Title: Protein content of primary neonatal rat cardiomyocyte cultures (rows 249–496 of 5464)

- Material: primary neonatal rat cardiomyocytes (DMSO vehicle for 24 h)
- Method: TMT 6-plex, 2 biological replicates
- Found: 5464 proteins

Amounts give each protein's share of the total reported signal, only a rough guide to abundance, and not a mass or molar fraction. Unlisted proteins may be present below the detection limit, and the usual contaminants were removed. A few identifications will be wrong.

rank,gene,protein name,amount (ppm)
249,Ppp2r1a,Q5XI34_RAT Protein Ppp2r1a,730
250,Myom2,G3V7K1_RAT Myomesin 2,730
251,Ak1,Adenylate kinase isoenzyme 1,720
252,Gcn1l1,F1LRI5_RAT Protein Gcn1l1,720
253,Tjp1,F1M4A0_RAT Protein Tjp1,720
254,Pdhb,"Pyruvate dehydrogenase E1 component subunit beta, mitochondrial",710
255,Acadm,"Medium-chain specific acyl-CoA dehydrogenase, mitochondrial",710
256,Rpl5,Large ribosomal subunit protein uL18,710
257,Yars1,"Tyrosine--tRNA ligase, cytoplasmic",710
258,Trap1,"Heat shock protein 75 kDa, mitochondrial",700
259,Tfrc,Transferrin receptor protein 1,700
260,Ndufv1,Q5XIH3_RAT NADH dehydrogenase (Ubiquinone) flavoprotein 1,700
261,Fermt2,Q5XI19_RAT Fermitin family homolog 2 (Drosophila),700
262,Etfb,Electron transfer flavoprotein subunit beta,700
263,Ddx1,ATP-dependent RNA helicase DDX1,700
264,Acads,"Short-chain specific acyl-CoA dehydrogenase, mitochondrial",700
265,Rps6,Small ribosomal subunit protein eS6,690
266,Rars1,"Arginine--tRNA ligase, cytoplasmic",690
267,Dlat,"Dihydrolipoyllysine-residue acetyltransferase component of pyruvate dehydrogenase complex, mitochondrial",690
268,Utrn,Utrophin,690
269,Vdac3,Non-selective voltage-gated ion channel VDAC3,680
270,Vars1,Valine--tRNA ligase,680
271,Etfa,"Electron transfer flavoprotein subunit alpha, mitochondrial",680
272,Hnrnpk,Q5D059_RAT Heterogeneous nuclear ribonucleoprotein K,680
273,Rpn1,Q6P7A7_RAT Dolichyl-diphosphooligosaccharide--protein glycosyltransferase subunit 1,680
274,Obsl1,Obscurin-like protein 1,680
275,LOC100911178,M0R3M4_RAT Protein LOC100911178,670
276,Opa1,"Dynamin-like GTPase OPA1, mitochondrial",670
277,Lars,Q5PPJ6_RAT Leucyl-tRNA synthetase,670
278,Lta4h,Leukotriene A-4 hydrolase,670
279,Hnrnpc,Heterogeneous nuclear ribonucleoprotein C,660
280,Pdia6,Protein disulfide-isomerase A6,660
281,Eif4a2,Eukaryotic initiation factor 4A-II,660
282,Hnrnpa2b1,F1LNF1_RAT Heterogeneous nuclear ribonucleoproteins A2/B1,660
283,Capzb,F-actin-capping protein subunit beta,660
284,Cox4i1,"Cytochrome c oxidase subunit 4 isoform 1, mitochondrial",650
285,Psmc2,G3V7L6_RAT 26S protease regulatory subunit 7,650
286,Arhgdia,Rho GDP-dissociation inhibitor 1,650
287,Rbmx,"RNA-binding motif protein, X chromosome",640
288,Cpt2,"Carnitine O-palmitoyltransferase 2, mitochondrial",640
289,Aifm1,"Apoptosis-inducing factor 1, mitochondrial",640
290,Ywhaz,14-3-3 protein zeta/delta,640
291,Iars,F1LS86_RAT Isoleucine-tRNA synthetase (Predicted),640
292,Hnrnpa3,Heterogeneous nuclear ribonucleoprotein A3,640
293,Atp6v1a,D4A133_RAT Protein Atp6v1a,640
294,Akr1a1,Aldo-keto reductase family 1 member A1,640
295,Rtcb,RNA-splicing ligase RtcB homolog,630
296,Gspt1,Q6AYD5_RAT G1 to S phase transition 1,630
297,Ddah1,"N(G),N(G)-dimethylarginine dimethylaminohydrolase 1",630
298,Psmc3,26S proteasome regulatory subunit 6A,630
299,Copb2,Coatomer subunit beta',630
300,Cnn1,Calponin-1,630
301,Sec31a,Protein transport protein Sec31A,630
302,Flii,Q5RKI5_RAT Flightless I homolog (Drosophila),630
303,Eif3b,Eukaryotic translation initiation factor 3 subunit B,630
304,Tcp1,T-complex protein 1 subunit alpha,630
305,Tns1,F1LN42_RAT Protein Tns1,620
306,Rab1A,Ras-related protein Rab-1A,620
307,Rock2,Rho-associated protein kinase 2,620
308,Sorbs1,F1M865_RAT Sorbin and SH3 domain-containing protein 1,620
309,Cspg4,Chondroitin sulfate proteoglycan 4,620
310,Tnnc1,Q4PP99_RAT Cardiac troponin C,620
311,Shmt2,Q5U3Z7_RAT Serine hydroxymethyltransferase,620
312,Uqcrc1,"Cytochrome b-c1 complex subunit 1, mitochondrial",620
313,Serpinb6,Q6P9U0_RAT Protein Serpinb6,610
314,Mfge8,Lactadherin,610
315,Hmgb1,High mobility group protein B1,610
316,Ckap5,F1M949_RAT Protein Ckap5,610
317,Ahcy,Adenosylhomocysteinase,610
318,Hspa2,Heat shock-related 70 kDa protein 2,610
319,Rps8,Small ribosomal subunit protein eS8,610
320,Ddb1,G3V8T4_RAT DNA damage-binding protein 1,610
321,Psmc1,26S proteasome regulatory subunit 4,600
322,Atp5po,"ATP synthase peripheral stalk subunit OSCP, mitochondrial",600
323,Eef1d,Elongation factor 1-delta,600
324,Copb1,Coatomer subunit beta,600
325,Ctnnd1,"D3ZZZ9_RAT Catenin (Cadherin associated protein), delta 1 (Predicted), isoform CRA_a",600
326,Parp1,Poly [ADP-ribose] polymerase 1,600
327,Acad9,"Complex I assembly factor ACAD9, mitochondrial",600
328,Actr3,Actin-related protein 3,590
329,Gbas,Q5RK08_RAT Glioblastoma amplified sequence,590
330,Ndufa10,"NADH dehydrogenase [ubiquinone] 1 alpha subcomplex subunit 10, mitochondrial",590
331,Pafah1b1,Platelet-activating factor acetylhydrolase IB subunit alpha,590
332,Serbp1,SERPINE1 mRNA-binding protein 1,590
333,Aldh9a1,4-trimethylaminobutyraldehyde dehydrogenase,590
334,Tnni3,"Troponin I, cardiac muscle",590
335,Anxa1,Annexin A1,590
336,Ilk,Scaffold protein ILK,590
337,Naa15,"D3ZD89_RAT NMDA receptor-regulated gene 1 (Predicted), isoform CRA_b",590
338,Ctsd,Cathepsin D,590
339,Hsph1,Heat shock protein 105 kDa,580
340,Actr2,Actin-related protein 2,580
341,Ap1b1,AP-1 complex subunit beta-1,580
342,Hip1,"G3V8Y8_RAT Huntingtin interacting protein 1, isoform CRA_a",570
343,Gyg1,Glycogenin-1,570
344,Cluh,D3ZKG9_RAT Clustered mitochondria protein homolog,570
345,Dpysl3,Dihydropyrimidinase-related protein 3,570
346,Prkcsh,B1WC34_RAT Protein Prkcsh,570
347,Tpr,Nucleoprotein TPR,570
348,Gars1,Glycine--tRNA ligase,570
349,Dnm2,Dynamin-2,570
350,Rps3,Small ribosomal subunit protein uS3,560
351,Calm1,CALM_RAT Calmodulin,560
352,Cox5b,"Cytochrome c oxidase subunit 5B, mitochondrial",560
353,Pls3,Plastin-3,560
354,Cycs,"Cytochrome c, somatic",560
355,Pitrm1,D3ZUF9_RAT Pitrilysin metallepetidase 1 (Predicted),560
356,Atic,Bifunctional purine biosynthesis protein ATIC,560
357,Ipo5,D4A781_RAT Protein Ipo5,560
358,Lrp1,Prolow-density lipoprotein receptor-related protein 1,560
359,Lama5,"F1MAN8_RAT Laminin, alpha 5, isoform CRA_a",560
360,Rpl24,Large ribosomal subunit protein eL24,560
361,Cttn,Src substrate cortactin,560
362,Rab7a,Ras-related protein Rab-7a,560
363,Plxnb2,D3ZQ57_RAT Plexin B2,550
364,Eif2s2,"Q6P685_RAT Eukaryotic translation initiation factor 2, subunit 2 (Beta)",550
365,Hspb1,Heat shock protein beta-1,550
366,Dnm1l,Dynamin-1-like protein,550
367,Kpnb1,Importin subunit beta-1,550
368,Pkp2,Plakophilin-2,550
369,Cavin1,Caveolae-associated protein 1,550
370,Dysf,"D4A6X1_RAT Dysferlin (Predicted), isoform CRA_a",550
371,Paics,Bifunctional phosphoribosylaminoimidazole carboxylase/phosphoribosylaminoimidazole succinocarboxamide synthetase,550
372,Hnrnpd,Heterogeneous nuclear ribonucleoprotein D0,540
373,Sfpq,F1LQW3_RAT Protein Sfpq,540
374,Xpnpep1,Xaa-Pro aminopeptidase 1,540
375,Psmd1,G3V8B6_RAT 26S proteasome non-ATPase regulatory subunit 1,540
376,Nono,Non-POU domain-containing octamer-binding protein,540
377,Slmap,D3ZKE6_RAT Sarcolemma associated protein (Predicted),540
378,Eif2s3,"Eukaryotic translation initiation factor 2 subunit 3, X-linked",540
379,Afg3l2,F1LN92_RAT Protein Afg3l2,540
380,Ccdc141,Coiled-coil domain-containing protein 141,540
381,Pdlim1,PDZ and LIM domain protein 1,540
382,Csde1,Cold shock domain-containing protein E1,540
383,Crip2,Cysteine-rich protein 2,540
384,Rps2,Small ribosomal subunit protein uS5,540
385,Suclg2,F1LPV8_RAT Protein Suclg2,540
386,Pnpt1,G3V6G7_RAT Polyribonucleotide nucleotidyltransferase 1,530
387,Myo18a,Unconventional myosin-XVIIIa,530
388,Unc45b,D4A8U9_RAT Protein Unc45b,530
389,Eif2s1,Eukaryotic translation initiation factor 2 subunit 1,530
390,Capn2,Calpain-2 catalytic subunit,530
391,Psmd13,26S proteasome non-ATPase regulatory subunit 13,530
392,Arcn1,Coatomer subunit delta,530
393,H2bc1,Histone H2B type 1-A,530
394,Psmc5,26S proteasome regulatory subunit 8,530
395,D3Z874,D3Z874_RAT Uncharacterized protein,530
396,Rpl13,Large ribosomal subunit protein eL13,530
397,Letm1,Mitochondrial proton/calcium exchanger protein,530
398,Kars1,Lysine--tRNA ligase,520
399,Rhoa,Transforming protein RhoA,520
400,Dpp3,Dipeptidyl peptidase 3,520
401,Fhl2,Four and a half LIM domains protein 2,520
402,Qars1,Glutamine--tRNA ligase,520
403,Pcca,"Propionyl-CoA carboxylase alpha chain, mitochondrial",520
404,Slc8a1,Sodium/calcium exchanger 1,520
405,Srl,F1LWG8_RAT 5-hydroxytryptamine receptor 2B,520
406,Hnrnpl,Heterogeneous nuclear ribonucleoprotein L,520
407,Rpl8,Large ribosomal subunit protein uL2,520
408,Pacsin2,Protein kinase C and casein kinase substrate in neurons 2 protein,520
409,Psma4,Proteasome subunit alpha type-4,520
410,Ppid,Peptidyl-prolyl cis-trans isomerase D,520
411,Npm1,Nucleophosmin,510
412,Lamb1,D3ZQN7_RAT Protein Lamb1,510
413,Nsf,Vesicle-fusing ATPase,510
414,Rpl7,B0K031_RAT 60S ribosomal protein L7,510
415,Ide,Insulin-degrading enzyme,510
416,Tomm70,Mitochondrial import receptor subunit TOM70,510
417,Rps19,Small ribosomal subunit protein eS19,510
418,Septin2,Septin-2,510
419,Rps9,Small ribosomal subunit protein uS4,510
420,Snx2,B2RYP4_RAT Protein Snx2,510
421,Stat3,Signal transducer and activator of transcription 3,510
422,Rpl6,Large ribosomal subunit protein eL6,510
423,Echs1,"Enoyl-CoA hydratase, mitochondrial",510
424,Ldb3,Q5XIG1_RAT Ldb3 protein,510
425,Atp5f1d,"ATP synthase F(1) complex subunit delta, mitochondrial",500
426,Klc1,Kinesin light chain 1,500
427,Rpl7a,Large ribosomal subunit protein eL8,500
428,Myl1,"Myosin light chain 1/3, skeletal muscle isoform",500
429,Prep,Prolyl endopeptidase,500
430,Myoz2,"D3ZX18_RAT Myozenin 2 (Predicted), isoform CRA_b",500
431,Bag3,Q5U2U8_RAT Bcl2-associated athanogene 3,500
432,Ssb,Q66HM7_RAT Lupus La protein homolog,500
433,Hnrnpa1,Heterogeneous nuclear ribonucleoprotein A1,500
434,Taldo1,Transaldolase,500
435,Maoa,Amine oxidase [flavin-containing] A,500
436,Gys1,"Glycogen [starch] synthase, muscle",490
437,St13,Hsc70-interacting protein,490
438,Mlec,Malectin,490
439,Matr3,Matrin-3,490
440,Por,NADPH--cytochrome P450 reductase,490
441,Glg1,Golgi apparatus protein 1,490
442,Eef1a2,Elongation factor 1-alpha 2,490
443,Dync1li1,Cytoplasmic dynein 1 light intermediate chain 1,490
444,Apeh,Acylamino-acid-releasing enzyme,490
445,G6pdx,Glucose-6-phosphate 1-dehydrogenase,490
446,P4ha1,Prolyl 4-hydroxylase subunit alpha-1,490
447,Uso1,General vesicular transport factor p115,480
448,Prpf8,"G3V6H2_RAT Pre-mRNA processing factor 8, isoform CRA_a",480
449,Enah,Q5XHX3_RAT Enabled homolog (Drosophila),480
450,Prkcd,Protein kinase C delta type,480
451,Nedd4,E3 ubiquitin-protein ligase NEDD4,480
452,Plod2,"D3ZQR7_RAT Procollagen-lysine,2-oxoglutarate 5-dioxygenase 2",480
453,Aco1,G3V6S2_RAT Cytoplasmic aconitate hydratase,480
454,Plaa,Phospholipase A-2-activating protein,480
455,Tas1r2,F8WFI0_RAT Taste receptor type 1 member 2,480
456,Erp29,Endoplasmic reticulum resident protein 29,470
457,Crat,Carnitine O-acetyltransferase,470
458,Rpl10,Large ribosomal subunit protein uL16,470
459,Hspa1a,HSP71_RAT Heat shock 70 kDa protein 1A/1B,470
460,Chchd3,"D3ZUX5_RAT Coiled-coil-helix-coiled-coil-helix domain containing 3 (Predicted), isoform CRA_a",470
461,Tars1,"Threonine--tRNA ligase 1, cytoplasmic",470
462,Atp1b1,Sodium/potassium-transporting ATPase subunit beta-1,470
463,Timm44,Mitochondrial import inner membrane translocase subunit TIM44,470
464,Kank2,D4ACC2_RAT Protein Kank2,470
465,Pck2,F1LQJ7_RAT Protein Pck2,470
466,Lpp,Lipoma-preferred partner homolog,470
467,Flot1,Flotillin-1,470
468,Nudc,Nuclear migration protein nudC,460
469,Pebp1,Phosphatidylethanolamine-binding protein 1,460
470,Hspb7,"B5DFG4_RAT Heat shock 27kD protein family, member 7 (Cardiovascular)",460
471,Gmps,GMP synthase [glutamine-hydrolyzing],460
472,Nme2,Nucleoside diphosphate kinase B,460
473,Lamb2,Laminin subunit beta-2,460
474,Srsf1,D4A9L2_RAT Protein Srsf1,460
475,Dhx9,D4A9D6_RAT DEAH (Asp-Glu-Ala-His) box polypeptide 9 (Predicted),460
476,Cat,Catalase,460
477,Arhgap1,D4A6C5_RAT Protein Arhgap1,460
478,Ndufs2,"NADH dehydrogenase [ubiquinone] iron-sulfur protein 2, mitochondrial",460
479,Dync1i2,Cytoplasmic dynein 1 intermediate chain 2,460
480,Basp1,Brain acid soluble protein 1,460
481,Ndufa4,B2RZD6_RAT Ndufa4 protein,460
482,Myo18b,M0R6Z9_RAT Protein Myo18b,460
483,Eif3c,Eukaryotic translation initiation factor 3 subunit C,460
484,Oat,"Ornithine aminotransferase, mitochondrial",460
485,Myl4,Myosin light chain 4,460
486,Ppif,"Peptidyl-prolyl cis-trans isomerase F, mitochondrial",450
487,LOC100911959,D3ZVQ0_RAT Ubiquitin carboxyl-terminal hydrolase,450
488,Cap2,Adenylyl cyclase-associated protein 2,450
489,Ehd1,EH domain-containing protein 1,450
490,Hsd17b4,Peroxisomal multifunctional enzyme type 2,450
491,Phb1,Prohibitin 1,450
492,Itgav,F1LZX9_RAT Protein Itgav,450
493,Atp6v1b2,"V-type proton ATPase subunit B, brain isoform",450
494,Lman1,Protein ERGIC-53,450
495,Wars,"F8WFH8_RAT Tryptophan--tRNA ligase, cytoplasmic",450
496,Rpl14,Large ribosomal subunit protein eL14,450